== Felis catus DPT Dermatopontin ==

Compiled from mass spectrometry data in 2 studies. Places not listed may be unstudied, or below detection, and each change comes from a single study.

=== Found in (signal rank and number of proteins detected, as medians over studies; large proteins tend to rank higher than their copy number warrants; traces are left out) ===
• connective tissue	#10 of 1800 (1 study)
• adipose tissue	#35 of 350 (1 study)
• urine	#98 of 200 (1 study)
• skeletal muscle	#380 of 2100 (1 study)